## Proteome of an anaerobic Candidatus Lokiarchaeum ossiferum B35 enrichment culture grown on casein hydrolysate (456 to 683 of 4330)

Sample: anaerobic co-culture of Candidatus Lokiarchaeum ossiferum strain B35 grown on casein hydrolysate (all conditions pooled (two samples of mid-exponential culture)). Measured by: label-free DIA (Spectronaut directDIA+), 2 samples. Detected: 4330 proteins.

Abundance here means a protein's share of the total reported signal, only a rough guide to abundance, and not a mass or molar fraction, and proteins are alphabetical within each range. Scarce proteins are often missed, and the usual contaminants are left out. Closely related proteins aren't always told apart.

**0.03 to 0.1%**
{"Gene": "BGHNGLKD00346", "Description": "ATP-dependent protease ATPase subunit HslU"}
{"Gene": "BGHNGLKD01248", "Description": "Flagellar motor switch protein FliN"}
{"Gene": "BGHNGLKD01630", "Description": "hypothetical protein"}
{"Gene": "BGHNGLKD02681", "Description": "Phenylacetate-coenzyme A ligase"}
{"Gene": "BGHNGLKD03360", "Description": "Ferric uptake regulation protein"}
{"Gene": "BGHNGLKD03474", "Description": "30S ribosomal protein S19"}
{"Gene": "BGHNGLKD03494", "Description": "Protein translocase subunit SecE"}
{"Gene": "DGCBBPAI00030", "Description": "Anaerobic glycerol-3-phosphate dehydrogenase subunit B"}
{"Gene": "DGCBBPAI00128", "Description": "Cytoskeleton protein RodZ"}
{"Gene": "DGCBBPAI00231", "Description": "Ribosomal silencing factor RsfS"}
{"Gene": "DGCBBPAI00259", "Description": "Nitrite reductase"}
{"Gene": "DGCBBPAI00318", "Description": "Pyruvate carboxylase"}
{"Gene": "DGCBBPAI00332", "Description": "3-deoxy-D-manno-octulosonate 8-phosphate phosphatase KdsC"}
{"Gene": "DGCBBPAI00334", "Description": "CTP synthase"}
{"Gene": "DGCBBPAI00455", "Description": "Phosphoglycerate kinase"}
{"Gene": "DGCBBPAI00525", "Description": "3-isopropylmalate dehydrogenase"}
{"Gene": "DGCBBPAI00564", "Description": "Homocitrate synthase"}
{"Gene": "DGCBBPAI00569", "Description": "Protein DsvD"}
{"Gene": "DGCBBPAI00598", "Description": "Aspartate--tRNA ligase"}
{"Gene": "DGCBBPAI00604", "Description": "Chaperone protein DnaJ"}
{"Gene": "DGCBBPAI00646", "Description": "Asparagine--tRNA ligase"}
{"Gene": "DGCBBPAI00653", "Description": "Imidazole glycerol phosphate synthase subunit HisF"}
{"Gene": "DGCBBPAI00717", "Description": "hypothetical protein"}
{"Gene": "DGCBBPAI00731", "Description": "L-lactate dehydrogenase"}
{"Gene": "DGCBBPAI00743", "Description": "Dihydroorotate dehydrogenase B (NAD(+)), catalytic subunit"}
{"Gene": "DGCBBPAI00753", "Description": "hypothetical protein"}
{"Gene": "DGCBBPAI00765", "Description": "Rubredoxin-oxygen oxidoreductase"}
{"Gene": "DGCBBPAI00805", "Description": "Carbamoyl-phosphate synthase small chain"}
{"Gene": "DGCBBPAI00813", "Description": "Beta sliding clamp"}
{"Gene": "DGCBBPAI00833", "Description": "hypothetical protein"}
{"Gene": "DGCBBPAI00952", "Description": "Argininosuccinate lyase"}
{"Gene": "DGCBBPAI01005", "Description": "Quinolinate synthase A"}
{"Gene": "DGCBBPAI01029", "Description": "Hydroxypyruvate reductase"}
{"Gene": "DGCBBPAI01053", "Description": "hypothetical protein"}
{"Gene": "DGCBBPAI01154", "Description": "ATP-dependent protease ATPase subunit HslU"}
{"Gene": "DGCBBPAI01155", "Description": "Periplasmic serine endoprotease DegP"}
{"Gene": "DGCBBPAI01187", "Description": "hypothetical protein"}
{"Gene": "DGCBBPAI01335", "Description": "50S ribosomal protein L14"}
{"Gene": "DGCBBPAI01373", "Description": "Formate--tetrahydrofolate ligase"}
{"Gene": "DGCBBPAI01388", "Description": "hypothetical protein"}
{"Gene": "DGCBBPAI01439", "Description": "6-phosphogluconolactonase"}
{"Gene": "DGCBBPAI01442", "Description": "Chemotaxis protein CheY"}
{"Gene": "DGCBBPAI01457", "Description": "5'-nucleotidase SurE"}
{"Gene": "DGCBBPAI01465", "Description": "8-methylmenaquinol:fumarate reductase membrane anchor subunit"}
{"Gene": "DGCBBPAI01495", "Description": "3-oxoacyl-[acyl-carrier-protein] reductase FabG"}
{"Gene": "DGCBBPAI01505", "Description": "Leucine--tRNA ligase"}
{"Gene": "DGCBBPAI01530", "Description": "hypothetical protein"}
{"Gene": "DGCBBPAI01577", "Description": "Cell division protein FtsZ"}
{"Gene": "DGCBBPAI01624", "Description": "Uridylate kinase"}
{"Gene": "DGCBBPAI01671", "Description": "Multidrug resistance protein MdtC"}
{"Gene": "DGCBBPAI01732", "Description": "Aminodeoxyfutalosine synthase"}
{"Gene": "DGCBBPAI01796", "Description": "hypothetical protein"}
{"Gene": "DGCBBPAI01828", "Description": "hypothetical protein"}
{"Gene": "DGCBBPAI01876", "Description": "Cysteine desulfurase NifS"}
{"Gene": "DGCBBPAI01945", "Description": "Leucine-, isoleucine-, valine-, threonine-, and alanine-binding protein"}
{"Gene": "DGCBBPAI01982", "Description": "Glycine betaine/proline betaine transport system ATP-binding protein ProV"}
{"Gene": "DGCBBPAI02024", "Description": "3-isopropylmalate dehydratase large subunit"}
{"Gene": "DGCBBPAI02029", "Description": "Thiamine-phosphate synthase"}
{"Gene": "DGCBBPAI02040", "Description": "Lysine--tRNA ligase"}
{"Gene": "DGCBBPAI02052", "Description": "hypothetical protein"}
{"Gene": "DGCBBPAI02058", "Description": "Leucine-, isoleucine-, valine-, threonine-, and alanine-binding protein"}
{"Gene": "DGCBBPAI02082", "Description": "hypothetical protein"}
{"Gene": "DGCBBPAI02099", "Description": "Porphobilinogen deaminase"}
{"Gene": "DGCBBPAI02154", "Description": "Phenylalanine--tRNA ligase beta subunit"}
{"Gene": "DGCBBPAI02157", "Description": "50S ribosomal protein L35"}
{"Gene": "DGCBBPAI02159", "Description": "Threonine--tRNA ligase 2"}
{"Gene": "DGCBBPAI02401", "Description": "hypothetical protein"}
{"Gene": "DGCBBPAI02473", "Description": "Formate dehydrogenase subunit beta"}
{"Gene": "DGCBBPAI02606", "Description": "Inosine-5'-monophosphate dehydrogenase"}
{"Gene": "DGCBBPAI02664", "Description": "hypothetical protein"}
{"Gene": "DGCBBPAI02680", "Description": "30S ribosomal protein S18 1"}
{"Gene": "DGCBBPAI02684", "Description": "L-serine dehydratase 1"}
{"Gene": "DGCBBPAI02706", "Description": "Copper chaperone CopZ"}
{"Gene": "DGCBBPAI02740", "Description": "hypothetical protein"}
{"Gene": "DGCBBPAI02772", "Description": "hypothetical protein"}
{"Gene": "DGCBBPAI02793", "Description": "Lactate utilization protein A"}
{"Gene": "DGCBBPAI02837", "Description": "hypothetical protein"}
{"Gene": "DGCBBPAI02907", "Description": "Modulator of FtsH protease HflC"}
{"Gene": "DGCBBPAI02936", "Description": "Bifunctional purine biosynthesis protein PurH"}
{"Gene": "DGCBBPAI02966", "Description": "tRNA (adenine(58)-N(1))-methyltransferase TrmI"}
{"Gene": "DGCBBPAI02989", "Description": "Tryptophan--tRNA ligase"}
{"Gene": "DGCBBPAI03057", "Description": "DEAD-box ATP-dependent RNA helicase CshA"}
{"Gene": "DGCBBPAI03289", "Description": "Methionyl-tRNA formyltransferase"}
{"Gene": "GNAMCCOK00188", "Description": "Tungsten-containing aldehyde ferredoxin oxidoreductase"}
{"Gene": "GNAMCCOK00194", "Description": "NAD(P)H-quinone oxidoreductase subunit I, chloroplastic"}
{"Gene": "GNAMCCOK00613", "Description": "LL-diaminopimelate aminotransferase"}
{"Gene": "GNAMCCOK00677", "Description": "Peptidase T"}
{"Gene": "GNAMCCOK01055", "Description": "hypothetical protein"}
{"Gene": "GNAMCCOK01122", "Description": "hypothetical protein"}
{"Gene": "GNAMCCOK01207", "Description": "Dihydrolipoyl dehydrogenase"}
{"Gene": "GNAMCCOK01220", "Description": "hypothetical protein"}
{"Gene": "GNAMCCOK01224", "Description": "hypothetical protein"}
{"Gene": "GNAMCCOK01292", "Description": "hypothetical protein"}
{"Gene": "GNAMCCOK01518", "Description": "Protein RecA"}
{"Gene": "GNAMCCOK01543", "Description": "hypothetical protein"}
{"Gene": "GNAMCCOK01545", "Description": "hypothetical protein"}
{"Gene": "GNAMCCOK01656", "Description": "H(2):CoB-CoM heterodisulfide,ferredoxin reductase subunit C"}
{"Gene": "GNAMCCOK01757", "Description": "hypothetical protein"}
{"Gene": "GNAMCCOK01766", "Description": "Vitamin B12 import ATP-binding protein BtuD"}
{"Gene": "GNAMCCOK01791", "Description": "hypothetical protein"}
{"Gene": "GNAMCCOK01870", "Description": "50S ribosomal protein L14e"}
{"Gene": "GNAMCCOK01978", "Description": "Enolase"}
{"Gene": "GNAMCCOK02075", "Description": "hypothetical protein"}
{"Gene": "GNAMCCOK02084", "Description": "hypothetical protein"}
{"Gene": "GNAMCCOK02301", "Description": "Transcription initiation factor IIB"}
{"Gene": "GNAMCCOK02306", "Description": "Pyruvate synthase subunit PorB"}
{"Gene": "GNAMCCOK02413", "Description": "hypothetical protein"}
{"Gene": "GNAMCCOK02436", "Description": "hypothetical protein"}
{"Gene": "GNAMCCOK02463", "Description": "Aromatic-amino-acid aminotransferase 2"}
{"Gene": "GNAMCCOK02486", "Description": "M18 family aminopeptidase 1"}
{"Gene": "GNAMCCOK02547", "Description": "50S ribosomal protein L2"}
{"Gene": "GNAMCCOK02548", "Description": "hypothetical protein"}
{"Gene": "GNAMCCOK02571", "Description": "Exosome complex component Rrp42"}
{"Gene": "GNAMCCOK02598", "Description": "hypothetical protein"}
{"Gene": "GNAMCCOK02671", "Description": "hypothetical protein"}
{"Gene": "GNAMCCOK02695", "Description": "Nucleoside kinase"}
{"Gene": "GNAMCCOK02724", "Description": "Thermosome subunit alpha"}
{"Gene": "GNAMCCOK02850", "Description": "hypothetical protein"}
{"Gene": "GNAMCCOK02860", "Description": "Serine--tRNA ligase"}
{"Gene": "GNAMCCOK02971", "Description": "50S ribosomal protein L21e"}
{"Gene": "GNAMCCOK03057", "Description": "7,8-dihydro-6-hydroxymethylpterin dimethyltransferase"}
{"Gene": "GNAMCCOK03061", "Description": "Proteasome subunit alpha"}
{"Gene": "GNAMCCOK03094", "Description": "Thermostable carboxypeptidase 1"}
{"Gene": "GNAMCCOK03143", "Description": "hypothetical protein"}
{"Gene": "GNAMCCOK03234", "Description": "hypothetical protein"}
{"Gene": "GNAMCCOK03406", "Description": "hypothetical protein"}
{"Gene": "GNAMCCOK03559", "Description": "hypothetical protein"}
{"Gene": "GNAMCCOK03583", "Description": "50S ribosomal protein L6"}
{"Gene": "GNAMCCOK03587", "Description": "30S ribosomal protein S4e"}
{"Gene": "GNAMCCOK03697", "Description": "hypothetical protein"}
{"Gene": "GNAMCCOK03716", "Description": "Tryptophanase"}
{"Gene": "GNAMCCOK03728", "Description": "Proteasome subunit beta"}
{"Gene": "GNAMCCOK03810", "Description": "hypothetical protein"}
{"Gene": "GNAMCCOK04082", "Description": "hypothetical protein"}
{"Gene": "GNAMCCOK04090", "Description": "Ferredoxin-type protein NapF"}
{"Gene": "GNAMCCOK04244", "Description": "50S ribosomal protein L10"}
{"Gene": "GNAMCCOK04283", "Description": "1-deoxy-D-xylulose-5-phosphate synthase"}
{"Gene": "GNAMCCOK04344", "Description": "GDP-L-fucose synthase"}
{"Gene": "GNAMCCOK04345", "Description": "GDP-L-fucose synthase"}
{"Gene": "GNAMCCOK04393", "Description": "hypothetical protein"}
{"Gene": "GNAMCCOK04470", "Description": "NADP-specific glutamate dehydrogenase A1"}
{"Gene": "GNAMCCOK04483", "Description": "hypothetical protein"}
{"Gene": "GNAMCCOK04592", "Description": "30S ribosomal protein S13"}
{"Gene": "GNAMCCOK04605", "Description": "Phosphoribosylaminoimidazole-succinocarboxamide synthase"}
{"Gene": "GNAMCCOK04696", "Description": "hypothetical protein"}
{"Gene": "GNAMCCOK04706", "Description": "putative ribonuclease FAU-1"}
{"Gene": "GNAMCCOK04802", "Description": "hypothetical protein"}
{"Gene": "GNAMCCOK05067", "Description": "hypothetical protein"}
{"Gene": "GNAMCCOK05074", "Description": "Fused isobutyryl-CoA mutase"}

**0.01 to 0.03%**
{"Gene": "BGHNGLKD02990", "Protein name": "hypothetical protein"}
{"Gene": "BGHNGLKD03479", "Protein name": "30S ribosomal protein S10"}
{"Gene": "DGCBBPAI00040", "Protein name": "Curved DNA-binding protein"}
{"Gene": "DGCBBPAI00073", "Protein name": "Glycerol-3-phosphate transporter"}
{"Gene": "DGCBBPAI00105", "Protein name": "DNA-binding protein HU-beta"}
{"Gene": "DGCBBPAI00108", "Protein name": "putative protein YqeY"}
{"Gene": "DGCBBPAI00122", "Protein name": "UDP-glucose 6-dehydrogenase TuaD"}
{"Gene": "DGCBBPAI00246", "Protein name": "Cysteine--tRNA ligase"}
{"Gene": "DGCBBPAI00326", "Protein name": "PTS system fructose-specific EIIABC component"}
{"Gene": "DGCBBPAI00436", "Protein name": "hypothetical protein"}
{"Gene": "DGCBBPAI00485", "Protein name": "Acetolactate synthase small subunit"}
{"Gene": "DGCBBPAI00578", "Protein name": "Dihydroxy-acid dehydratase"}
{"Gene": "DGCBBPAI00660", "Protein name": "Glutamine synthetase"}
{"Gene": "DGCBBPAI00817", "Protein name": "Peptide deformylase"}
{"Gene": "DGCBBPAI00823", "Protein name": "2-oxoglutarate oxidoreductase subunit KorA"}
{"Gene": "DGCBBPAI00831", "Protein name": "UDP-N-acetylglucosamine 4-epimerase"}
{"Gene": "DGCBBPAI00951", "Protein name": "Argininosuccinate synthase"}
{"Gene": "DGCBBPAI01017", "Protein name": "Lactate utilization protein B"}
{"Gene": "DGCBBPAI01168", "Protein name": "Polar-differentiation response regulator DivK"}
{"Gene": "DGCBBPAI01230", "Protein name": "hypothetical protein"}
{"Gene": "DGCBBPAI01304", "Protein name": "Proline--tRNA ligase"}
{"Gene": "DGCBBPAI01334", "Protein name": "50S ribosomal protein L24"}
{"Gene": "DGCBBPAI01398", "Protein name": "hypothetical protein"}
{"Gene": "DGCBBPAI01406", "Protein name": "hypothetical protein"}
{"Gene": "DGCBBPAI01415", "Protein name": "S-adenosylmethionine synthase"}
{"Gene": "DGCBBPAI01478", "Protein name": "Acetylornithine aminotransferase"}
{"Gene": "DGCBBPAI01497", "Protein name": "3-oxoacyl-[acyl-carrier-protein] synthase 2"}
{"Gene": "DGCBBPAI01515", "Protein name": "hypothetical protein"}
{"Gene": "DGCBBPAI01529", "Protein name": "hypothetical protein"}
{"Gene": "DGCBBPAI01707", "Protein name": "Outer membrane lipoprotein SlyB"}
{"Gene": "DGCBBPAI01714", "Protein name": "Formate dehydrogenase subunit alpha"}
{"Gene": "DGCBBPAI01771", "Protein name": "hypothetical protein"}
{"Gene": "DGCBBPAI01781", "Protein name": "Bacterioferritin"}
{"Gene": "DGCBBPAI01802", "Protein name": ""}
{"Gene": "DGCBBPAI01852", "Protein name": "Bifunctional protein GlmU"}
{"Gene": "DGCBBPAI01855", "Protein name": "Ribonuclease Y"}
{"Gene": "DGCBBPAI01862", "Protein name": "hypothetical protein"}
{"Gene": "DGCBBPAI01875", "Protein name": "Fe/S biogenesis protein NfuA"}
{"Gene": "DGCBBPAI02105", "Protein name": "Signal peptidase I S"}
{"Gene": "DGCBBPAI02155", "Protein name": "Phenylalanine--tRNA ligase alpha subunit"}
{"Gene": "DGCBBPAI02223", "Protein name": "50S ribosomal protein L7/L12"}
{"Gene": "DGCBBPAI02425", "Protein name": "Methyl-accepting chemotaxis protein McpU"}
{"Gene": "DGCBBPAI02463", "Protein name": "NADP-dependent malic enzyme"}
{"Gene": "DGCBBPAI02611", "Protein name": "hypothetical protein"}
{"Gene": "DGCBBPAI02634", "Protein name": "putative ABC transporter ATP-binding protein"}
{"Gene": "DGCBBPAI02665", "Protein name": "Chaperone protein HtpG"}
{"Gene": "DGCBBPAI02943", "Protein name": "Chemotaxis protein CheY"}
{"Gene": "DGCBBPAI03159", "Protein name": "Membrane protein insertase YidC"}
{"Gene": "DGCBBPAI03319", "Protein name": "hypothetical protein"}
{"Gene": "GNAMCCOK00085", "Protein name": "hypothetical protein"}
{"Gene": "GNAMCCOK00170", "Protein name": "GDP-L-fucose synthase"}
{"Gene": "GNAMCCOK00906", "Protein name": "hypothetical protein"}
{"Gene": "GNAMCCOK01180", "Protein name": "hypothetical protein"}
{"Gene": "GNAMCCOK01288", "Protein name": "30S ribosomal protein S6e"}
{"Gene": "GNAMCCOK01291", "Protein name": "50S ribosomal protein L7Ae"}
{"Gene": "GNAMCCOK01500", "Protein name": "hypothetical protein"}
{"Gene": "GNAMCCOK01510", "Protein name": "Tetrahedral aminopeptidase"}
{"Gene": "GNAMCCOK01858", "Protein name": "hypothetical protein"}
{"Gene": "GNAMCCOK01974", "Protein name": "hypothetical protein"}
{"Gene": "GNAMCCOK01984", "Protein name": "4-hydroxybutyrate--CoA ligase 2"}
{"Gene": "GNAMCCOK02051", "Protein name": "hypothetical protein"}
{"Gene": "GNAMCCOK02198", "Protein name": "hypothetical protein"}
{"Gene": "GNAMCCOK02451", "Protein name": "glycine dehydrogenase (decarboxylating) subunit 1"}
{"Gene": "GNAMCCOK02788", "Protein name": "hypothetical protein"}
{"Gene": "GNAMCCOK02980", "Protein name": "Lysyl aminopeptidase"}
{"Gene": "GNAMCCOK03161", "Protein name": "Crotonobetainyl-CoA reductase"}
{"Gene": "GNAMCCOK03553", "Protein name": "hypothetical protein"}
{"Gene": "GNAMCCOK03593", "Protein name": "hypothetical protein"}
{"Gene": "GNAMCCOK03666", "Protein name": "hypothetical protein"}
{"Gene": "GNAMCCOK03803", "Protein name": "hypothetical protein"}
{"Gene": "GNAMCCOK04034", "Protein name": "hypothetical protein"}
{"Gene": "GNAMCCOK04072", "Protein name": "hypothetical protein"}
{"Gene": "GNAMCCOK04077", "Protein name": "50S ribosomal protein L18e"}
{"Gene": "GNAMCCOK04243", "Protein name": "50S ribosomal protein L1"}
{"Gene": "GNAMCCOK04591", "Protein name": "30S ribosomal protein S4"}
{"Gene": "GNAMCCOK04842", "Protein name": "D-amino acid dehydrogenase"}
{"Gene": "GNAMCCOK05050", "Protein name": "Indolepyruvate oxidoreductase subunit IorB"}
{"Gene": "GNAMCCOK05052", "Protein name": "Acetate--CoA ligase"}
{"Gene": "GNAMCCOK05066", "Protein name": "hypothetical protein"}